**Oryza sativa Os01g0104400 – Os01g0104400 protein**

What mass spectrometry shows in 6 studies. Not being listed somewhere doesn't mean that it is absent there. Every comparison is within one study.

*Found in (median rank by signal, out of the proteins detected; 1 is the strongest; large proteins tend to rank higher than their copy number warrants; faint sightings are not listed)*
  shoot | #360 of 4300 (1 study)
  shoot (Oryza sativa with Rhizoctonia solani) | #390 of 4300 (1 study)
  leaf (Oryza sativa with Schizotetranychus oryzae) | #280 of 510 (1 study)
  leaf | #1100 of 6800 (4 studies, 520 to 1500)
  seed | #4100 of 6000 (1 study)

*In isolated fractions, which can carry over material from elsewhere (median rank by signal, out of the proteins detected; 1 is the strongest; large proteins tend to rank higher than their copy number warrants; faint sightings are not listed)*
  shoot, extracellular vesicles | #630 of 3900 (1 study)
  shoot, extracellular vesicles (Oryza sativa with Rhizoctonia solani) | #790 of 3300 (1 study)

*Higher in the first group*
  Schizotetranychus oryzae infestation vs control [leaves of greenhouse-grown Oryza sativa cv. Nipponbare plants]: 1.8-fold (n=3)

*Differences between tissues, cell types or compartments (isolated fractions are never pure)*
  seed vs leaf [Oryza sativa]: 5.3-fold lower (n=3)